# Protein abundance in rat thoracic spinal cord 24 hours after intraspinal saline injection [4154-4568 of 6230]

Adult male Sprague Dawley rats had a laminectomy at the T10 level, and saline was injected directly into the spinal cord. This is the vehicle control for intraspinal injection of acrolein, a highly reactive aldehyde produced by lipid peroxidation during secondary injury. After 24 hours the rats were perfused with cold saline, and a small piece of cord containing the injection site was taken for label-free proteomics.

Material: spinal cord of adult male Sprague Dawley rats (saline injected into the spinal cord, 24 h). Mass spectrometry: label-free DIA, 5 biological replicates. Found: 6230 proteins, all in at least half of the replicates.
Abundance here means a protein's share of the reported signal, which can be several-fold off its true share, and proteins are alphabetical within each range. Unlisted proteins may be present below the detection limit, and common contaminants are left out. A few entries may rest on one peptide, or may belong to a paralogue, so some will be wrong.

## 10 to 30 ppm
- AABR07034438.1 (UBX domain protein 7) [M0R9B9]
- Abca9 (ATP binding cassette subfamily A member 9) [A0A0G2K3S4]
- Abcb10 (ATP binding cassette subfamily B member 10) [Q5FVL8]
- Abcf1 (ATP-binding cassette sub-family F member 1) [Q6MG08]
- Abcg2 (Broad substrate specificity ATP-binding cassette transporter ABCG2) [Q80W57]
- Acot8 (Acyl-coenzyme A thioesterase 8) [Q8VHK0]
- Adam17 (Disintegrin and metalloproteinase domain-containing protein 17) [Q9Z1K9]
- Adck1 (AarF domain-containing protein kinase 1) [A0A8I5Y874]
- Adgrg1 (Adhesion G-protein coupled receptor G1) [Q8K3V3]
- Aebp1 (Adipocyte enhancer-binding protein 1) [A2RUV9]
- Ag2 (Uncharacterized protein C11orf96 homolog) [A8IHN8]
- Ago3 (Protein argonaute-3) [F1LUS2]
- Akap7 (A-kinase anchor protein 7 isoforms delta and gamma) [Q6JP77]
- Alg5 (dolichyl-phosphate beta-glucosyltransferase) [A6JVD5]
- Amdhd2 (N-acetylglucosamine-6-phosphate deacetylase) [Q5BJY6]
- Amn1 (Protein AMN1 homolog) [Q5U201]
- Ankrd17 (Ankyrin repeat domain 17) [A0A8I6AAR9]
- Ap5z1 (Adaptor related protein complex 5 subunit zeta 1) [A0A0G2JYJ5]
- Apba2 (Amyloid-beta A4 precursor protein-binding family A member 2) [O35431]
- Apc (Adenomatous polyposis coli protein) [P70478]
- Apoh (Beta-2-glycoprotein 1) [P26644]
- Apol9a (Apolipoprotein L 9a) [Q5XIB6]
- Arfgap1 (ADP-ribosylation factor GTPase-activating protein 1) [Q62848]
- Arfgap2 (ADP-ribosylation factor GTPase-activating protein 2) [Q3MID3]
- Arfip1 (Arfaptin-1) [Q9JHU5]
- Arfip2 (Arfaptin-2) [Q6AY65]
- Arhgef37 (Rho guanine nucleotide exchange factor 37) [A1IGU3]
- Arhgef4 (Rho guanine nucleotide exchange factor 4) [D3ZKB4]
- Arih1 (RBR-type E3 ubiquitin transferase) [D3ZXL1]
- Arih2 (RBR-type E3 ubiquitin transferase) [D3ZJB8]
- Armh3 (Armadillo-like helical domain containing 3) [A0A8I5ZM80]
- Ascc3 (Activating signal cointegrator 1 complex subunit 3) [F1LPQ2]
- Asph (Aspartate-beta-hydroxylase) [A0A096MJA9]
- Atp2c1 (Calcium-transporting ATPase type 2C member 1) [Q64566]
- Atp6ap2 (Renin receptor) [Q6AXS4]
- Atrn (Attractin) [Q99J86]
- B1WC88 (UPF0729 protein C18orf32 homolog)
- Bckdk (Branched-chain alpha-ketoacid dehydrogenase kinase) [Q00972]
- Becn1 (Beclin-1) [Q91XJ1]
- Bloc1s1 (Biogenesis of lysosome-related organelles complex 1 subunit 1) [D3ZKU7]
- C9orf72 (Guanine nucleotide exchange factor C9orf72 homolog) [Q66HC3]
- Cabyr (Calcium binding tyrosine phosphorylation regulated) [M0R8P3]
- Cacna2d3 (Voltage-dependent calcium channel subunit alpha-2/delta-3) [Q8CFG5]
- Calca (Calcitonin) [P01257]
- Cars2 (cysteine--tRNA ligase) [A0A8I5ZXZ9]
- Casp3 (Caspase-3) [P55213]
- Cbr3 (Carbonyl reductase [NADPH] 3) [B2GV72]
- Ccdc115 (Coiled-coil domain containing 115) [B2GV96]
- Ccdc136 (Coiled-coil domain containing 136) [D4AAR7]
- Ccdc25 (Coiled-coil domain-containing protein 25) [D4AAU6]
- Cd2ap (CD2-associated protein) [F1LRS8]
- Cda (Cytidine deaminase) [D4AC20]
- Cdr2l (Cerebellar degeneration-related protein 2-like) [D4ABP3]
- Celf4 (CUGBP, Elav-like family member 4) [A0A8I5ZKE7]
- Cert1 (Ceramide transfer protein) [D4ACN6]
- Ces1c (Carboxylesterase 1C) [P10959]
- Cfd (Complement factor D) [P32038]
- Cfi (Complement factor I) [Q9WUW3]
- Cherp (Calcium homeostasis endoplasmic reticulum protein) [D3ZAX5]
- Chga (Chromogranin-A) [P10354]
- Chn1 (N-chimaerin) [P30337]
- Clmn (Calmin) [A0A8I5ZQ75]
- Cmc2 (COX assembly mitochondrial protein) [D4A471]
- Cnn1 (Calponin-1) [Q08290]
- Col15a1 (Collagen type XV alpha 1 chain) [A0A0G2JV12]
- Cpne5 (Copine 5) [D3ZGN2]
- Crabp1 (Cellular retinoic acid-binding protein 1) [P62966]
- Crip1 (Cysteine-rich protein 1) [P63255]
- Crtac1 (Cartilage acidic protein 1) [F1LQP7]
- Csnk1a1 (Casein kinase I isoform alpha) [P97633]
- Cth (Cystathionine gamma-lyase) [P18757]
- Ctsc (Dipeptidyl peptidase 1) [P80067]
- Ctsh (Pro-cathepsin H) [P00786]
- Ctsz (Cathepsin Z) [Q9R1T3]
- Cul9 (Cullin 9) [A0A0G2K652]
- Cyp2j3 (Cytochrome P450 2J3) [P51590]
- Dact3 (Dishevelled-binding antagonist of beta-catenin 3) [M0R4J7]
- Dap3 (Small ribosomal subunit protein mS29) [F7EZZ0]
- Decr2 (Peroxisomal 2,4-dienoyl-CoA reductase [(3E)-enoyl-CoA-producing]) [Q9Z2M4]
- Dennd6b (DENN domain containing 6B) [D3ZAE3]
- Dgkb (Diacylglycerol kinase beta) [P49621]
- Dhrs1 (Dehydrogenase/reductase 1) [Q6AXY8]
- Diaph1 (Protein diaphanous homolog 1) [F1M775]
- Dmac1 (Distal membrane arm assembly component 1) [D4AEL3]
- Dock2 (Dedicator of cytokinesis 2) [A0A8I5ZRT6]
- Dock3 (Dedicator of cyto-kinesis 3) [A0A8I6GLI7]
- Dock9 (Dedicator of cytokinesis protein 9) [Q63603]
- Dpcd (Protein DPCD) [Q6AYM4]
- Dpp8 (dipeptidyl-peptidase IV) [D3ZHQ1]
- Dtd2 (D-aminoacyl-tRNA deacylase) [A6HBI1]
- Dusp12 (Dual specificity protein phosphatase 12) [Q9JIM4]
- Ebp (3-beta-hydroxysteroid-Delta(8),Delta(7)-isomerase) [Q9JJ46]
- Edf1 (Endothelial differentiation-related factor 1) [P69736]
- Ehhadh (Peroxisomal bifunctional enzyme) [P07896]
- Eif2ak2 (Interferon-induced, double-stranded RNA-activated protein kinase) [Q63184]
- Elmod1 (ELMO domain containing 1) [A0A8I6GJG9]
- Elp5 (Elongator complex protein 5) [Q6IUP3]
- Emilin1 (Elastin microfibril interfacer 1) [D3Z9E1]
- Enpp1 (Ectonucleotide pyrophosphatase/phosphodiesterase family member 1) [Q924C3]
- ENSRNOG00000068816 (Large ribosomal subunit protein mL50) [A0A8I6AF38]
- ENSRNOG00000069443 (Heterogeneous nuclear ribonucleoprotein Q acidic domain-containing protein) [A0A8I6AS54]
- Entpd1 (Ectonucleoside triphosphate diphosphohydrolase 1) [P97687]
- Entpd5 (Ectonucleoside triphosphate diphosphohydrolase 5) [Q6P6S9]
- Erh (Enhancer of rudimentary homolog) [A0A8I6AFK4]
- Erlin1 (Erlin) [B1WBY7]
- F8a1 (40-kDa huntingtin-associated protein) [M0RDU0]
- Fads3 (Fatty acid desaturase 3) [Q8K1P9]
- Fam234a (Protein FAM234A) [Q5M7W6]
- Fbxo3 (F-box only protein 3) [D4ABP9]
- Fga (Fibrinogen alpha chain) [P06399]
- Fgb (Fibrinogen beta chain) [P14480]
- Fgf13 (Fibroblast growth factor 13) [Q9ERW3]
- Fgfr1op2 (FGFR1 oncogene partner 2 homolog) [Q6TA25]
- Fgg (Fibrinogen gamma chain) [P02680]
- Fkbp15 (peptidylprolyl isomerase) [A0A8I6A7U0]
- Fn1 (Fibronectin) [P04937]
- Fundc1 (FUN14 domain-containing protein 1) [Q5BJS4]
- Fv1 (Friend virus susceptibility 1) [F1LMA5]
- Fxr2 (FMR1 autosomal homolog 2) [A0A8J8YNR6]
- Gab1 (GRB2-associated binding protein 1) [D3ZAL7]
- Gabarap (Gamma-aminobutyric acid receptor-associated protein) [P60517]
- Gabarapl1 (Gamma-aminobutyric acid receptor-associated protein-like 1) [Q0VGK0]
- Gabra2 (Gamma-aminobutyric acid receptor subunit alpha-2) [P23576]
- Gabrb3 (Gamma-aminobutyric acid receptor subunit beta-3) [P63079]
- Galns (N-acetylgalactosamine-6-sulfatase) [Q32KJ6]
- Galt (Galactose-1-phosphate uridylyltransferase) [P43424]
- Gas2 (Growth arrest-specific 2) [G3V857]
- Gatc (Glutamyl-tRNA(Gln) amidotransferase subunit C, mitochondrial) [D3ZY68]
- Gbp2 (Guanylate-binding protein 2) [Q63663]
- Gdpgp1 (GDP-D-glucose phosphorylase 1) [A0A8I5Y6P3]
- Glrx2 (Glutaredoxin-2, mitochondrial) [Q6AXW1]
- Gng13 (G protein subunit gamma 13) [G3V8Y0]
- Gng8 (Guanine nucleotide-binding protein G(I)/G(S)/G(O) subunit gamma-8) [P63077]
- Gns (N-acetylglucosamine-6-sulfatase) [Q32KJ5]
- Gorasp2 (Golgi reassembly-stacking protein 2) [Q9R064]
- Grid2 (Glutamate receptor ionotropic, delta-2) [Q63226]
- Grin2a (Glutamate receptor ionotropic, NMDA 2A) [Q00959]
- Grin2b (Glutamate receptor ionotropic, NMDA 2B) [Q00960]
- Gsdmd (Gasdermin D) [A0A096MJ11]
- Gtf2f2 (General transcription factor IIF subunit 2) [Q01750]
- H1f10 (H1.10 linker histone) [D3ZIX4]
- H4f3 (H1.3 linker histone, cluster member) [M0R7B4]
- Habp4 (Intracellular hyaluronan-binding protein 4) [A1L1K8]
- Hdac1 (Histone deacetylase 1) [Q4QQW4]
- Hecw2 (HECT-type E3 ubiquitin transferase) [D4ADD3]
- Hikeshi (Protein Hikeshi) [Q5M808]
- Hk2 (Hexokinase-2) [P27881]
- Hmox1 (Heme oxygenase 1) [P06762]
- Homer3 (Homer protein homolog 3) [Q9Z2X5]
- Hspb6 (Heat shock protein beta-6) [P97541]
- Hycc2 (Hyccin PI4KA lipid kinase complex subunit 2) [A0A8I6A5B0]
- Ift140 (Intraflagellar transport 140) [F1LY69]
- Ift22 (Intraflagellar transport protein 22 homolog) [Q5FVJ7]
- Igsf11 (Immunoglobulin superfamily member 11) [Q5U2P2]
- Iqsec2 (IQ motif and Sec7 domain ArfGEF 2) [A0A8I6GKX8]
- Isg15 (ISG15 ubiquitin-like modifier) [D4A3X3]
- Itga1 (Integrin alpha-1) [P18614]
- Itpr3 (Inositol 1,4,5-trisphosphate-gated calcium channel ITPR3) [Q63269]
- Itsn2 (Intersectin 2) [A0A8I6ASA9]
- Kctd10 (BTB/POZ domain-containing adapter for CUL3-mediated RhoA degradation protein 3) [Q7TPL3]
- Lars2 (leucine--tRNA ligase) [A0A8I5ZU78]
- Ldlr (Low-density lipoprotein receptor) [P35952]
- Lgi4 (Leucine-rich repeat LGI family, member 4) [Q6P2A4]
- Lin7b (Protein lin-7 homolog B) [Q9Z252]
- Lmbrd1 (Lysosomal cobalamin transport escort protein LMBD1) [Q6AZ61]
- Lmf2 (Lipase maturation factor 2) [A1L1J9]
- Lrp2 (Low-density lipoprotein receptor-related protein 2) [P98158]
- Lrrfip1 (Leucine-rich repeat flightless-interacting protein 1) [Q66HF9]
- Macroh2a2 (Core histone macro-H2A) [B1WC28]
- Map4k2 (Mitogen-activated protein kinase kinase kinase kinase) [D3ZXB1]
- Map4k5 (Mitogen-activated protein kinase kinase kinase kinase) [D3ZHL6]
- Mapk14 (Mitogen-activated protein kinase 14) [P70618]
- Mcrip1 (Mapk-regulated corepressor-interacting protein 1) [B0BN72]
- Mest (Mesoderm-specific transcript homolog protein) [Q6P5P5]
- Mff (Mitochondrial fission factor) [Q4KM98]
- Mgrn1 (E3 ubiquitin-protein ligase MGRN1) [Q5XIQ4]
- Mia2 (MIA SH3 domain ER export factor 2) [A0A8I5ZSK4]
- Mia3 (MIA SH3 domain ER export factor 3) [A0A0G2JVM2]
- Mindy1 (Ubiquitin carboxyl-terminal hydrolase MINDY-1) [Q5BJQ2]
- Minpp1 (Multiple inositol polyphosphate phosphatase 1) [O35217]
- Mospd2 (Motile sperm domain containing 2) [A0A0G2K8D1]
- Mrpl14 (Large ribosomal subunit protein uL14m) [Q7M0E7]
- Mrpl18 (Mitochondrial ribosomal protein L18) [A0A8I6AV53]
- Mrpl45 (Large ribosomal subunit protein mL45) [D4A104]
- Mrpl49 (Large ribosomal subunit protein mL49) [Q7TP77]
- Mrpl58 (Large ribosomal subunit protein mL62) [A0A8I6A3T5]
- Mrps15 (Small ribosomal subunit protein uS15m) [Q5XI37]
- Mrps16 (Small ribosomal subunit protein bS16m) [A0A8I5ZXC8]
- Mrps23 (Mitochondrial ribosomal protein S23) [D3ZIN7]
- Mrps7 (Small ribosomal subunit protein uS7m) [Q5I0K8]
- Mt-atp6 (ATP synthase F(0) complex subunit a) [P05504]
- Mt2 (Metallothionein-2) [P04355]
- Mtfp1 (Mitochondrial fission process protein 1) [A6IKE5]
- Mtif2 (Translation initiation factor IF-2, mitochondrial) [Q68FQ5]
- Mtmr10 (Myotubularin related protein 10) [G3V810]
- Mtmr6 (Phosphatidylinositol-3,5-bisphosphate 3-phosphatase MTMR6) [A0A0G2JXT6]
- Myh7 (Myosin-7) [P02564]
- Myh8 (Myosin-8) [P04462]
- Myo5b (Unconventional myosin-Vb) [P70569]
- Naa35 (N-alpha-acetyltransferase 35, NatC auxiliary subunit) [Q6DKG0]
- Nadk (NAD(+) kinase) [F7EXV6]
- Ncbp2as2 (NCBP2 antisense 2 (head to head)) [A0A8I5ZKK5]
- Nectin1 (Nectin cell adhesion molecule 1) [F1LNP8]
- Nek9 (non-specific serine/threonine protein kinase) [A0A8I6AQL7]
- Nemf (Nuclear export mediator factor) [A0A8I6ARH7]
- Nenf (Neudesin) [Q6IUR5]
- Nfkb1 (Nuclear factor NF-kappa-B p105 subunit) [Q63369]
- Ngef (Ephexin-1) [Q5BKC9]
- Nhlrc3 (NHL repeat containing 3) [A0A8I5ZKD4]
- Nipal3 (NIPA-like domain containing 3) [A0A8I5YC77]
- Nipsnap3a (Nipsnap homolog 3B) [A0A8I6A0B7]
- Nmnat1 (Nicotinamide-nucleotide adenylyltransferase) [A0A8I5ZK56]
- Nmnat3 (Nicotinamide-nucleotide adenylyltransferase) [F7F588]
- Nop56 (Nucleolar protein 56) [Q4KLK7]
- Nrdc (Nardilysin) [P47245]
- Nrn1 (Neuritin) [O08957]
- Nudt16l1 (Nudix hydrolase 16 like 1) [A0A8I6A320]
- Nudt18 (8-oxo-dGDP phosphatase NUDT18) [Q641Y7]
- Nup62 (Nuclear pore glycoprotein p62) [P17955]
- Nup88 (Nuclear pore complex protein Nup88) [O08658]
- Nyap1 (Neuronal tyrosine-phosphorylated phosphoinositide-3-kinase adaptor 1) [D3ZDP7]
- Osbpl10 (Oxysterol-binding protein) [F1LWM8]
- Osbpl3 (Oxysterol-binding protein) [A0A8I6GM73]
- Osbpl9 (Oxysterol-binding protein) [F1LRE5]
- P20759 (Ig gamma-1 chain C region)
- P33monox (Putative monooxygenase p33MONOX) [Q5U2R6]
- Palld (Palladin) [P0C5E3]
- Palm3 (Paralemmin 3) [D4A1J3]
- Pals1 (Protein PALS1) [B4F7E7]
- Pdcl (Phosducin-like protein) [Q63737]
- Pdcl3 (Phosducin-like protein 3) [Q4KLJ8]
- Pde4d (3',5'-cyclic-AMP phosphodiesterase 4D) [P14270]
- Pdlim4 (PDZ and LIM domain protein 4) [P36202]
- Pdyn (Proenkephalin-B) [P06300]
- Penk (Proenkephalin-A) [P04094]
- Pex16 (Peroxisomal membrane protein PEX16) [A0A0G2JWT6]
- Pex3 (Peroxisomal biogenesis factor 3) [Q9JJK4]
- Pgap1 (GPI inositol-deacylase) [Q765A7]
- Phactr1 (Phosphatase and actin regulator 1) [P62024]
- Phf5a (PHD finger-like domain-containing protein 5A) [P83871]
- Phldb1 (Pleckstrin homology-like domain family B member 1) [Q63312]
- Phlpp1 (PH domain leucine-rich repeat protein phosphatase 1) [Q9WTR8]
- Pi4kb (Phosphatidylinositol 4-kinase beta) [O08561]
- Pip4p2 (Type 2 phosphatidylinositol 4,5-bisphosphate 4-phosphatase) [Q4V888]
- Pip5k1a (Phosphatidylinositol 4-phosphate 5-kinase type-1 alpha) [D3ZSI8]
- Pla2g6 (85/88 kDa calcium-independent phospholipase A2) [P97570]
- Plat (Tissue-type plasminogen activator) [P19637]
- Plekhf1 (Pleckstrin homology domain-containing family F member 1) [Q68FU1]
- Plxnb3 (Plexin-B3) [D3ZLH5]
- Pnkd (PNKD metallo-beta-lactamase domain containing) [A0A0G2K0M0]
- Poldip2 (DNA polymerase delta interacting protein 2) [E9PT51]
- Ppcdc (Phosphopantothenoylcysteine decarboxylase) [D3ZZZ5]
- Ppfia1 (PTPRF interacting protein alpha 1) [D3ZZ81]
- Ppp1r3f (Protein phosphatase 1, regulatory subunit 3F) [A0A8I6AHW4]
- Ppp3cc (Serine/threonine-protein phosphatase) [E2CWF0]
- Prelid3a (PRELI domain containing 3A) [D3ZAN9]
- Prex2 (Phosphatidylinositol-3,4,5-trisphosphate-dependent Rac exchange factor 2) [A0A0G2KA11]
- Prickle2 (Prickle planar cell polarity protein 2) [F1M0J7]
- Prkag2 (Protein kinase AMP-activated non-catalytic subunit gamma 2) [A0A140UHX4]
- Prpf3 (U4/U6 small nuclear ribonucleoprotein Prp3) [A0A0G2JTI7]
- Prrc1 (Protein PRRC1) [Q3T1I4]
- Prrc2c (Proline-rich coiled-coil 2C) [A0A8I6G6W8]
- Prrt3 (Proline-rich transmembrane protein 3) [D3ZWQ0]
- Psmb8 (Proteasome subunit beta type-8) [P28064]
- Ptcd3 (Small ribosomal subunit protein mS39) [A0A0G2JU15]
- Ptdss1 (Phosphatidylserine synthase 1) [Q5PQL5]
- Ptk2 (Focal adhesion kinase 1) [O35346]
- Rab11fip2 (RAB11 family interacting protein 2) [A0A8I6AF99]
- Rab27a (Ras-related protein Rab-27A) [P23640]
- Ralgapb (Ral GTPase-activating protein subunit beta) [P86410]
- Ranbp2 (RAN binding protein 2) [A0A8I5YC36]
- Rapgef3 (Rap guanine nucleotide exchange factor 3) [Q9Z1C8]
- Rasgrf2 (Ras-specific guanine nucleotide-releasing factor 2) [Q99JE4]
- Raver1 (Ribonucleoprotein PTB-binding 1) [Q5XI28]
- Rcan1 (Calcipressin-1) [Q6IN33]
- Rgn (Regucalcin) [Q03336]
- Rgs6 (Regulator of G-protein signaling 6) [P49801]
- Rmc1 (Regulator of MON1-CCZ1) [Q5PPI8]
- Rnf114 (E3 ubiquitin-protein ligase RNF114) [Q6J2U6]
- Rnf181 (E3 ubiquitin-protein ligase RNF181) [Q6AXU4]
- Robo1 (Roundabout homolog 1) [O55005]
- Rpap1 (RNA polymerase II-associated protein 1) [Q3T1I9]
- Rpia (ribose-5-phosphate isomerase) [D4A7L6]
- Rpl36a (Large ribosomal subunit protein eL42) [P83883]
- Rpl37a (Large ribosomal subunit protein eL43) [P61515]
- Rprd1b (Regulation of nuclear pre-mRNA domain-containing protein) [B5DEK0]
- Rps27 (Small ribosomal subunit protein eS27) [Q71TY3]
- Rps6ka5 (Ribosomal protein S6 kinase) [A0A8I6A7D1]
- Rps6kc1 (non-specific serine/threonine protein kinase) [A0A0G2KB60]
- Rundc3a (RUN domain-containing protein 3A) [F1LRZ9]
- Samhd1 (Deoxynucleoside triphosphate triphosphohydrolase SAMHD1) [D3Z898]
- Sart3 (Spliceosome associated factor 3, U4/U6 recycling protein) [D3ZAS8]
- Scly (Selenocysteine lyase) [Q68FT9]
- Sec16a (Protein transport protein sec16) [A0A8I5ZTA3]
- Sec24d (SEC24 homolog D, COPII coat complex component) [G3V9S9]
- Secisbp2l (SECIS binding protein 2-like) [A0A8I6GIQ2]
- Selenoo (Selenoprotein O) [A0A0G2K1N9]
- Sema4a (Semaphorin 4A) [F7F3I7]
- Sephs1 (Selenide, water dikinase 1) [D3ZFY0]
- Sephs2 (selenide, water dikinase) [A6I9N8]
- Serpinc1 (Antithrombin-III) [Q5M7T5]
- Serpinf1 (Serpin family F member 1) [A0A8J8XL70]
- Sf3b4 (Splicing factor 3B subunit 4) [Q6AYL5]
- Sf3b6 (Splicing factor 3B, subunit 6) [M0R835]
- Sfr1 (Swi5-dependent recombination DNA repair protein 1 homolog) [Q6TXG9]
- Shank1 (SH3 and multiple ankyrin repeat domains protein 1) [Q9WV48]
- Sidt1 (SID1 transmembrane family member 1) [Q6Q3F5]
- Slc12a6 (Solute carrier family 12, member 6) [A0A8I5ZZ36]
- Slc25a19 (Mitochondrial thiamine pyrophosphate carrier) [Q6AYL0]
- Slc35g2 (Solute carrier family 35 member G2) [Q5M7A3]
- Slc37a4 (Solute carrier family 37 member 4) [F7EWB7]
- Slc39a10 (Solute carrier family 39 member 10) [A0A1W2Q626]
- Slc4a1ap (Solute carrier family 4 member 1 adaptor protein) [A0A8I6A1K0]
- Slc4a2 (Anion exchange protein 2) [P23347]
- Slc4a8 (Electroneutral sodium bicarbonate exchanger 1) [Q6RVG2]
- Slc8a2 (Sodium/calcium exchanger 2) [P48768]
- Slfn5 (Schlafen family member 5) [A0A096MK60]
- Slirp (SRA stem-loop interacting RNA binding protein) [D4A4W6]
- Smim20 (Small integral membrane protein 20) [C0HLM6]
- Smpd1 (Sphingomyelin phosphodiesterase) [F7ETC0]
- Snw1 (SNW domain-containing protein 1) [A0A8I5ZP60]
- Snx24 (Sorting nexin-24) [Q5U2S5]
- Sppl2b (Signal peptide peptidase-like 2B) [Q5PQL3]
- Sqstm1 (Sequestosome-1) [O08623]
- Srp68 (Signal recognition particle subunit SRP68) [B2RYI2]
- Srpra (SRP receptor subunit alpha) [F7F875]
- Srr (Serine racemase) [Q76EQ0]
- Srrt (Arsenite-resistance protein 2) [A0A8I6AM26]
- Ssrp1 (FACT complex subunit SSRP1) [Q04931]
- Stat2 (Signal transducer and activator of transcription) [F7EYG9]
- Stau2 (Double-stranded RNA-binding protein Staufen homolog 2) [Q68SB1]
- Steap3 (Metalloreductase STEAP3) [Q5RKL5]
- Stmn4 (Stathmin-4) [P63043]
- Stum (Stum, mechanosensory transduction mediator homolog) [D4A4F9]
- Sult1d1 (Sulfotransferase 1 family member D1) [G3V9R3]
- Sun2 (Sad1 and UNC84 domain containing 2) [A0A8I6AC00]
- Syap1 (Synapse associated protein 1) [F7F350]
- Synj2 (Synaptojanin-2) [O55207]
- Synpr (Synaptoporin) [P22831]
- Synrg (Synergin gamma) [Q9JKC9]
- Syt6 (Synaptotagmin-6) [Q62746]
- Tac1 (Protachykinin-1) [P06767]
- Taok2 (Serine/threonine-protein kinase TAO2) [Q9JLS3]
- Tbc1d13 (TBC1 domain family, member 13) [D4AEG7]
- Tbc1d9b (TBC1 domain family member 9B) [F1LRL4]
- Tecpr1 (Tectonin beta-propeller repeat-containing protein 1) [Q3ZBA0]
- Tes (Testin) [Q2LAP6]
- Tgfbrap1 (Transforming growth factor, beta receptor associated protein 1) [A0A0G2JV19]
- Thrap3 (Thyroid hormone receptor-associated protein 3) [Q5M7V8]
- Tmco1 (Calcium load-activated calcium channel) [Q5I0H4]
- Tmed8 (Transmembrane p24 trafficking protein family member 8) [A0A8I5ZNC2]
- Tmem177 (Transmembrane protein 177) [Q4KM93]
- Tmem178b (Transmembrane protein 178B) [A0A8I6A4J4]
- Tmem43 (Transmembrane protein 43) [Q5XIP9]
- Tmem62 (Transmembrane protein 62) [A0A8I6A4E5]
- Tmem63b (Transmembrane protein 63B) [D4A105]
- Tmem70 (Transmembrane protein 70) [D3Z946]
- Tmem9b (TMEM9 domain family, member B) [D3ZW49]
- Tmprss5 (Transmembrane serine protease 5) [F1LSP0]
- Tnks1bp1 (Tankyrase 1 binding protein 1) [D3ZF26]
- Tp53i11 (Tumor protein p53-inducible protein 11) [B3DMA0]
- Tpd52l1 (TPD52 like 1) [F7FE56]
- Tra2a (Transformer 2 alpha) [A0A8J8Y9E0]
- Trim25 (Tripartite motif-containing 25) [D4A9N5]
- Trim46 (Tripartite motif-containing protein 46) [A0A0G2JXN2]
- Trim67 (Tripartite motif-containing 67) [D3ZTX1]
- Tsc2 (Tuberin) [P49816]
- Tsc22d3 (TSC22 domain family protein 3) [Q9EQZ1]
- Ttc39c (Tetratricopeptide repeat protein 39C) [Q0VGK2]
- Ttyh2 (Protein tweety homolog) [D4A4P8]
- Ube2b (Ubiquitin-conjugating enzyme E2 B) [P63149]
- Ube2d1 (Ubiquitin-conjugating enzyme E2 D1) [D3ZDK2]
- Ube2h (Ubiquitin-conjugating enzyme E2H) [M0R4P9]
- Ubp1 (Upstream binding protein 1) [A0A8I6GFC7]
- Uprt (Uracil phosphoribosyltransferase homolog) [A0A8I6G3Q5]
- Uros (uroporphyrinogen-III synthase) [Q5XIF2]
- Use1 (Vesicle transport protein USE1) [A0A8I6A1D9]
- Usp13 (Ubiquitin carboxyl-terminal hydrolase) [D3ZDI9]
- Usp22 (Ubiquitin carboxyl-terminal hydrolase) [D3ZTX7]
- Usp25 (ubiquitinyl hydrolase 1) [A0A8I5ZPF8]
- Uvrag (UV radiation resistance associated) [D3ZKE1]
- Vav2 (Vav guanine nucleotide exchange factor 2) [D3ZYG0]
- Vipas39 (Spermatogenesis-defective protein 39 homolog) [Q5PQN6]
- Vmp1 (Vacuole membrane protein 1) [Q91ZQ0]
- Vps11 (Vacuolar protein sorting-associated protein 11 homolog) [D3ZTB4]
- Vtn (Aa1018) [Q7TQ11]
- Washc1 (WASH complex subunit 1) [B2RYF7]
- Washc2 (WASH complex subunit 2) [Q80X08]
- Xdh (Xanthine dehydrogenase/oxidase) [P22985]
- Ybx3 (Y-box-binding protein 3) [Q62764]
- Yipf5 (Protein YIPF5) [Q5XID0]
- Yme1l1 (ATP-dependent zinc metalloprotease YME1L1) [Q925S8]
- Zc3h7b (Zinc finger CCCH-type containing 7B) [A0A8I5ZUE7]
- Zdhhc17 (Palmitoyltransferase ZDHHC17) [E9PTT0]
- Zfand2b (AN1-type zinc finger protein 2B) [Q4KLG9]
- Zfyve27 (Protrudin) [Q6P7B7]

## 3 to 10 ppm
- Akap2 (A-kinase anchor protein 2) [Q5U301]
- Cobll1 (Cordon-bleu WH2 repeat protein-like 1) [F1M124]
- Crppa (D-ribitol-5-phosphate cytidylyltransferase) [Q5S6T3]
- Depdc5 (DEP domain containing 5, GATOR1 subcomplex subunit) [A0A8I5YBC5]
- Dym (Dymeclin) [B4F766]
- Fads6 (Fatty acid desaturase 6) [D3ZEE9]
- Fbxl20 (F-box/LRR-repeat protein 20) [Q9QZH7]
- Fuom (L-fucose mutarotase) [D4ACG8]
- Hscb (HscB mitochondrial iron-sulfur cluster co-chaperone) [D3ZME7]
- Katnb1 (Katanin p80 WD40 repeat-containing subunit B1) [A0A0G2JX20]
- Man1a2 (alpha-1,2-Mannosidase) [D3ZR49]
- Mrpl10 (Large ribosomal subunit protein uL10m) [P0C2C4]
- Nup50 (Nuclear pore complex protein Nup50) [O08587]
- Prrt1 (Proline-rich transmembrane protein 1) [Q6MG82]
- Ptprn (Receptor-type tyrosine-protein phosphatase-like N) [Q63259]
- Rnf126 (RING-type E3 ubiquitin transferase) [Q499Q1]
- Tmem69 (Transmembrane protein 69) [B1WBX2]
- Wdr26 (WD repeat-containing protein 26) [F1LTR1]
- Wwc2 (WW and C2 domain containing 2) [D4AEJ5]